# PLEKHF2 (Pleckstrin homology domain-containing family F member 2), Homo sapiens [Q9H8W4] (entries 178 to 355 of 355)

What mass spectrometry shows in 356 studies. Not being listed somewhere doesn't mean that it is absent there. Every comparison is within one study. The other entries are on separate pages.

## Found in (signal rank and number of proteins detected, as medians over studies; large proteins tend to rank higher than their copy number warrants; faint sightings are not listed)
LS1034 cells	#4400 of 7900 (1 study)
SK-BR-3 cells	#3700 of 5600 (1 study)
THP-1 cells	#3900 of 6300 (4 studies, 3200 to 4400)
MM6 cells	#3800 of 5900 (1 study)
urothelial cells (Homo sapiens with BK polyomavirus)	#4300 of 7500 (1 study)
HepG2 cells	#4500 of 8200 (5 studies, 3600 to 5000)
intestinal organoid monolayers (Homo sapiens with microbial community)	#4000 of 6300 (1 study)
MD55A3 cells	#4400 of 7700 (1 study)
D283 Med cells	#4900 of 9600 (1 study)
OVCAR-8 cells	#4100 of 6600 (1 study)
A375 cells	#4500 of 8000 (3 studies, 3500 to 5500)
osteosarcoma cells	#4200 of 7100 (1 study)
LS180 cells	#5200 of 11000 (1 study)
skin tumor	#4100 of 6500 (1 study)
bronchial epithelial cells (Homo sapiens with Severe acute respiratory syndrome-related coronavirus)	#3700 of 5400 (1 study)
HCT116 cells	#4300 of 7200 (13 studies, middle half 3300 to 4700)
colon organoids	#4400 of 7400 (1 study)
naive T cells	#3700 of 5400 (1 study)
Hs 578T cells	#3900 of 5800 (1 study)
OCI-AML5 cells	#3900 of 5900 (1 study)
bronchial epithelial cells (Homo sapiens with Severe acute respiratory syndrome coronavirus 2)	#3700 of 5400 (1 study)
ML-2 cells	#3900 of 5800 (1 study)
MRC-5 cells	#3900 of 5900 (1 study)
DLD-1 cells	#4900 of 8900 (3 studies, 4300 to 5600)
embryoid bodies	#5000 of 9500 (1 study)
exocrine pancreas	#4200 of 6700 (1 study)
mesenchymal stem cells	#4500 of 7500 (1 study)
Calu-3 cells (Homo sapiens with Severe acute respiratory syndrome coronavirus 2)	#4500 of 7500 (2 studies, 4400 to 4600)
LP-1 cells	#4700 of 8100 (1 study)
NCI-H929 cells	#4800 of 8500 (1 study)
testis	#3900 of 5700 (1 study)
EBC-1 cells	#4400 of 7100 (1 study)
giant cell tumor of bone cells	#4400 of 7000 (1 study)
QBI-293 cells	#4300 of 7000 (1 study)
HaCaT cells (Homo sapiens with Human alphaherpesvirus 1)	#4000 of 5800 (1 study)
cerebral organoids	#4100 of 6100 (1 study)
A549-hACE2 cells	#4300 of 6700 (1 study)
exocrine pancreas parenchyma	#4000 of 5900 (1 study)
lymphoma cell lines	#5000 of 9100 (1 study)
pancreatic islets	#4400 of 6900 (1 study)
EGI-1 cells	#4000 of 5800 (1 study)
A549-hACE2 cells (Homo sapiens with Severe acute respiratory syndrome coronavirus 2)	#4300 of 6700 (1 study)
MRC-5 cells (Homo sapiens with Simian adenovirus Y25 with Severe acute respiratory syndrome coronavirus 2)	#4100 of 5900 (1 study)
Mono-Mac-6 cells	#4100 of 6000 (1 study)
endothelial colony forming cells	#4900 of 8300 (1 study)
LM2 cells	#4600 of 7400 (1 study)
iPSC-derived astrocytes (Homo sapiens with JC polyomavirus)	#4700 of 7600 (1 study)
WM239A cells	#4500 of 7200 (1 study)
N/TERT-1 keratinocytes	#4400 of 6900 (1 study)
fibroblasts (Homo sapiens with Murine respirovirus)	#4600 of 7300 (1 study)
jejunal mucosa	#4300 of 6400 (1 study)
hTERT RPE-1 cells	#4500 of 7100 (3 studies, 2100 to 4900)
lentoid bodies	#5000 of 8700 (1 study)
SEM cells	#4900 of 8100 (1 study)
renal proximal tubular epithelial cells (Homo sapiens with BK polyomavirus)	#4300 of 6400 (1 study)
1321N1 cells	#5600 of 11000 (1 study)
fibroblasts	#4600 of 7300 (1 study)
renal proximal tubular epithelial cells	#4400 of 6400 (1 study)
bone marrow mesenchymal stem cells	#4600 of 7100 (1 study)
RKO cells	#4700 of 7300 (1 study)
induced pluripotent stem cells	#5400 of 9600 (3 studies, 5000 to 5500)
T-REx-293 cells	#5200 of 8900 (1 study)
MM.1S cells	#4600 of 7000 (3 studies, 3500 to 5800)
SK-MEL-28 cells	#5700 of 11000 (1 study)
fibroblasts (Homo sapiens with human cytomegalovirus)	#4500 of 6600 (1 study)
H1299 cells	#4800 of 7500 (2 studies, 4700 to 4800)
SW1990 cells	#4600 of 7000 (1 study)
TT cells	#5000 of 8100 (1 study)
gastric cancer cell lines	#4800 of 7500 (1 study)
NALM-6 cells	#5000 of 8100 (1 study)
HAP1 cells	#4700 of 7200 (5 studies, 3600 to 5900)
colon goblet cells	#4600 of 6800 (1 study)
COR-L24 cells	#5200 of 8500 (1 study)
KYSE-270 cells	#5100 of 8300 (1 study)
GSC456 glioblastoma stem cells	#4700 of 7000 (1 study)
Ewing sarcoma cells	#4800 of 7300 (1 study)
GP2d cells	#4700 of 6700 (1 study)
NCI-H1568 cells	#4800 of 7200 (1 study)
OPM-2 cells	#5100 of 8100 (1 study)
umbilical vein endothelial cells	#4700 of 6700 (1 study)
A549 cells	#5200 of 7700 (4 studies, 4700 to 5400)
mammary xenograft tumor (Homo sapiens with Mus musculus)	#5300 of 8100 (1 study)
A-498 cells	#5100 of 7400 (1 study)
trophectoderm-like cells	#5600 of 8600 (1 study)
BT-20 cells	#5400 of 8100 (1 study)
ARPE-19 cells	#5500 of 8300 (1 study)
HMC3 cells	#5500 of 8200 (1 study)
embryonic stem cells	#5800 of 9000 (1 study)
foreskin fibroblasts	#5900 of 9000 (1 study)
HT-1080 cells	#5800 of 8500 (2 studies, 5600 to 6100)
HEK293 Flp-In cells	#5800 of 8400 (1 study)
Merkel cell carcinoma xenograft tumor (Homo sapiens with Mus musculus)	#6700 of 11000 (1 study)

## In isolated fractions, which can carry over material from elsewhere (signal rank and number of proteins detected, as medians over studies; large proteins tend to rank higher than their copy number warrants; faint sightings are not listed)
IMR-90 cells, insoluble fraction	#1600 of 7300 (1 study)
IMR-90 cells, soluble fraction	#2100 of 7100 (1 study)

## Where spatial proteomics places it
cytosol (UniProt gives early endosome membrane and endoplasmic reticulum)	U2OS cells, SGBS preadipocytes

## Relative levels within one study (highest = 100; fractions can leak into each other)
LCC2 cells 100, HCC1954 cells 83, HCC1569 cells 76, MCF7 cells 74, down to BT-549 cells 40
T47D cells 100, MCF7 cells 74, HCC1419 cells 68, HCC38 cells 45, down to CAL-51 cells 35
MDA-MB-453 cells 100, HCC1937 cells 69, HCC2157 cells 51, HCC1599 cells 47, down to MDA-MB-468 cells 36
KG-1 cells 100, U-937 cells 99, UT-7 cells 64, PL-21 cells 56, down to NB4 cells 10
COG-LL-402h cells 100, Kasumi-2 cells 95, MN-60 cells 80, COG-LL-356h cells 76, down to RCH-ACV cells 19
CAL-33 cells 100, Jurkat cells 35, HEK293T cells 22, SK-N-AS cells 17
PH5CH hepatocytes 100, Hep3B cells 99, HuH-1 cells 87, SNU-387 cells 79, down to HLF cells 35
MCF7 cells 100, SK-MEL-2 cells 48, K562 cells 47, A431 cells 38, down to BLM cells 16
Panc 10.05 cells 100, HPAC cells 85, AsPC-1 cells 63, PANC-1 cells 33, down to MIA PaCa-2 cells 12
PH5CM-LTb1 cells 100, PH5CH-LTm cells 95, PH5CH cells 92, Hep3B cells 92, down to HLF cells 32
NIH:OVCAR-3 cells 100, SK-OV-3 cells 45, JHOC-5 cells 42, KURAMOCHI cells 41, down to CaOV3 cells 23
NOMO-1 cells 100, K562 cells 93, MOLM-16 cells 50

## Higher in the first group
gemcitabine (20 nM, 24 h) vs untreated — human A375 melanoma cells — 1.9-fold (n=3)
triple-negative breast tumor vs matched adjacent non-tumor tissue — surgically resected breast tissue from patients with triple-negative breast cancer — 1.8-fold (n=9)
17-AAG vs DMSO, in wild-type cells — human cultured cell line — 1.9-fold (n=3)
CHIP knockout vs wild type, both with DMSO — human cultured cell line — 2.4-fold (n=3)
embryoid body differentiation vs undifferentiated stem cells — embryoid bodies differentiated from human HS980 embryonic stem cells vs human HS980 embryonic stem cells — 1.6-fold (n=3)
14 days on 2D polystyrene vs day 0 — CD34-positive hematopoietic stem cells from mobilized peripheral blood of healthy donors, expanded in vitro — 2.2-fold (n=4)
14 days on 3D PDMS scaffolds vs day 0 — CD34-positive hematopoietic stem cells from mobilized peripheral blood of healthy donors, expanded in vitro — 2.1-fold (n=4)
25 µM mitragynine (24 h) vs DMSO vehicle — human HT-29 colorectal adenocarcinoma cells — 1.9-fold (n=5)
50 µM mitragynine (24 h) vs DMSO vehicle — human HT-29 colorectal adenocarcinoma cells — 1.8-fold (n=5)
day 17 of differentiation vs day 0 — human induced pluripotent stem cells differentiated into keratinocytes in culture — 3.1-fold (n=5)
hepatocellular carcinoma tumor vs adjacent non-tumor tissue — liver tissue from patients with hepatocellular carcinoma — 1.8-fold (n=124)
long-term estrogen-deprived (LTED) vs parental, both serum-starved and unstimulated — human MCF7 breast cancer cells — 3.4-fold (n=3)
tamoxifen-resistant (TAMR) vs parental, both serum-starved and unstimulated — human MCF7 breast cancer cells — 1.8-fold (n=3)
long-term estrogen-deprived (LTED) cells in their own estrogen-free medium vs parental cells in normal medium — human MCF7 breast cancer cells — 3.2-fold (n=3)
tamoxifen-resistant (TAMR) cells with 4-hydroxytamoxifen vs parental cells in normal medium — human MCF7 breast cancer cells — 1.8-fold (n=3)
long-term estrogen deprivation vs parental regular medium — human MCF7 breast cancer cells — 3.6-fold (n=3)
ONECUT2 induction with doxycycline vs uninduced — human NCI-H510 small cell lung cancer cells with doxycycline-inducible ONECUT2 — 2.7-fold (n=4)
sotorasib plus JWJ-01-306 vs sotorasib alone (5 days) — human pancreatic ductal adenocarcinoma cells — 1.5-fold (n=3)
day 59 duct-like organoids vs day 13 pancreatic progenitors — pancreatic cells differentiated in vitro from human embryonic stem cell line HUES8 — 1.6-fold (n=3)
compound T (48 h) vs DMSO — human PC3 cells — 1.7-fold (n=3)
MVA infection (12 h) vs mock-infected (12 h) — PMA-differentiated human THP-1 macrophages — 1.3-fold (n=2)
MVA infection with cytosine arabinoside (12 h) vs mock-infected (12 h) — PMA-differentiated human THP-1 macrophages — 1.4-fold (n=2)
2% DMSO vs N2B27 medium without DMSO — human naive pluripotent stem cells differentiated in 2D culture toward trophectoderm — 2-fold
reconditioning with whole blood vs decellularized — tissue-engineered human veins — 1.4-fold (n=15)

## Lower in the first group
22Rv1 prostate cancer cells vs benign RWPE-1 cells, both in MEM — human 22Rv1 prostate cancer cells vs human RWPE-1 benign prostate epithelial cells — 1.6-fold (n=3)
osteogenic induction for 14 days vs growth medium (day 0), mock control cells — human ASC/TERT1 adipose-derived mesenchymal stem cells carrying an empty vector — 1.9-fold (n=3)
EBV infection (2 days) vs uninfected — primary B cells isolated from human peripheral blood and cultured — 1.7-fold (n=3)
EBV infection (4 days) vs uninfected — primary B cells isolated from human peripheral blood and cultured — 2.7-fold (n=3)
EBV infection (7 days) vs uninfected — primary B cells isolated from human peripheral blood and cultured — 2.5-fold (n=3)
EBV infection (14 days) vs uninfected — primary B cells isolated from human peripheral blood and cultured — 3.2-fold (n=3)
EBV infection (28 days) vs uninfected — primary B cells isolated from human peripheral blood and cultured — 4.1-fold (n=3)
neoplastic parenchyma vs histologically healthy acinar parenchyma — microdissected parenchymal regions of pancreas from pancreatic ductal adenocarcinoma patients — 6.1-fold (n=9)
STIL vs FOXJ1-negative epithelium — laser-microdissected epithelial cells from human fallopian tube lesions and high-grade serous carcinoma — 1.6-fold (n=8)
day 7 of neuronal induction vs undifferentiated iPSCs — human iPSC-derived cells carrying doxycycline-inducible NGN2, cultured feeder-free — 2.5-fold (n=3)
day 14 of neuronal induction vs undifferentiated iPSCs — human iPSC-derived cells carrying doxycycline-inducible NGN2, cultured feeder-free — 1.7-fold (n=3)
iPSC 201B7 vs parental dermal fibroblasts — human induced pluripotent stem cells 201B7 vs human dermal fibroblasts HDF1388 in culture — 1.9-fold (n=3)
chronic BRAF-inhibitor resistant vs parental, both DMSO-treated — human K029A melanoma cells — 2.5-fold (n=3)
LNCaP prostate cancer cells vs benign RWPE-1 cells, both in MEM — human LNCaP prostate cancer cells vs human RWPE-1 benign prostate epithelial cells — 4.6-fold (n=3)
10 nM R1881 vs ethanol vehicle — human LNCaP cells grown in charcoal-stripped serum medium — 1.8-fold (n=3)
doxycycline-induced CDS2 knockout vs DMSO vehicle — human OMM2.5 uveal melanoma cells expressing Cas9 with a doxycycline-inducible CDS2 sgRNA — 1.5-fold (n=3)
differentiation for 10 days vs undifferentiated, wild type — human SH-SY5Y neuroblastoma cells — 1.5-fold (n=3)
PMA-differentiated M0 macrophages vs undifferentiated THP-1 monocytes — PMA-differentiated human THP-1 macrophages vs human THP-1 cells — 1.5-fold (n=3)
temozolomide for 6 days vs untreated — human U251 glioblastoma cells under continuous temozolomide treatment — 1.8-fold (n=5)

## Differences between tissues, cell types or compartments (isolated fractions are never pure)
nucleus vs cytosol, resting cells — Homo sapiens CD4+ T cells — 3.4-fold lower (n=3)
membrane/organelle fraction vs cytosol, resting cells — Homo sapiens CD4+ T cells — 2.9-fold lower (n=3)
CD8+ T cells vs B cells — Homo sapiens — 5.9-fold lower (n=4)
KURAMOCHI vs NIHOVCAR3 cells — Homo sapiens — 2.4-fold lower (n=6)
MoVes vs small EVs — extracellular vesicles from human MDA-MB-231 breast cancer cells — 2.1-fold lower (n=3)
whole adipose tissue vs stromal vascular fraction — Homo sapiens — 1.6-fold lower (n=7)

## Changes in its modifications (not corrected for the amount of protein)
S16 phosphorylation (Q9H8W4): prostaglandin E2 vs untreated — human primary CD8+ T cells — 2.1-fold higher (n=5)
S16 phosphorylation (Q9H8W4): 10% serum (10 min) vs untreated — human HaCaT cells — 4.5-fold higher (n=4)
S16 phosphorylation (Q9H8W4): glucagon vs vehicle — human hepatocellular carcinoma cells, phosphopeptide-enriched — quantified only in glucagon (n=4)
S16 phosphorylation (Q9H8W4): 10% serum (10 min) vs untreated — human MIA PaCa-2 cells — 4.1-fold higher (n=4)
S16 phosphorylation (Q9H8W4): SCF (8 min) vs untreated — human skin-derived mast cells cultured from skin — 2.3-fold higher (n=3)
S16 phosphorylation (Q9H8W4): SCF (30 min) vs untreated — human skin-derived mast cells cultured from skin — 4.6-fold higher (n=3)
S16 phosphorylation (Q9H8W4): SCF (8 min) vs untreated — human skin-derived mast cells cultured from foreskin tissue — 2.3-fold higher (n=3)
S16 phosphorylation (Q9H8W4): SCF (30 min) vs untreated — human skin-derived mast cells cultured from foreskin tissue — 4.6-fold higher (n=3)
S226 phosphorylation (Q9H8W4): SARS-CoV-2 infection (24 h) vs mock — human A549-ACE2 cells — 2.1-fold higher (n=3)
S226 phosphorylation (Q9H8W4): 30 min anti-IgM stimulation vs unstimulated, both with DMSO solvent — human BL-2 Burkitt lymphoma cells — 3.5-fold higher (n=2)
S226 phosphorylation (Q9H8W4): CRP-XL (10 µg/ml, 5 min) vs resting — washed blood platelets from healthy adult volunteers — 3.8-fold higher (n=5)
S226 phosphorylation (Q9H8W4): 10% serum (10 min) vs untreated — human cardiac myocytes (HCM) in culture — 1.7-fold higher (n=4)
S226 phosphorylation (Q9H8W4): 10% serum (10 min) vs untreated — human HaCaT cells — 3.1-fold higher (n=4)
S226 phosphorylation (Q9H8W4): activation for 18 h vs unstimulated — human Jurkat T cells — 1.6-fold lower (n=3)
S226 phosphorylation (Q9H8W4): EGF 5 nM (10 min) vs unstimulated in LTED cells — human MCF7 breast cancer cells — 5.6-fold higher (n=3)
S226 phosphorylation (Q9H8W4): 10% serum (10 min) vs untreated — human MIA PaCa-2 cells — 2.1-fold higher (n=4)
S226 phosphorylation (Q9H8W4): 10% serum (10 min) vs untreated — human ML-1 cells — 2.1-fold higher (n=4)
S226 phosphorylation (Q9H8W4): vvDD-IL2 vaccinia virus infection vs mock — human PANC-1 pancreatic carcinoma cells — 2.1-fold higher (n=4)
S226 phosphorylation (Q9H8W4): okadaic acid vs untreated — human retinal pigment epithelial cells — 1.4-fold higher (n=3)
S226 phosphorylation (Q9H8W4): DYRK1B-SFB overexpression (doxycycline, 36 h) vs DYRK1B control line — human RPE1 epithelial cells — 1.5-fold higher (n=2)
S226 phosphorylation (Q9H8W4): 8 days vs 0 min of differentiation — human pluripotent stem cells differentiating into cerebral organoids — 2-fold higher (n=4)
S226 phosphorylation (Q9H8W4): hypoxia and glucose deprivation vs normoxia and glucose-replete — human T24 bladder cancer cells — 4.2-fold higher (n=3)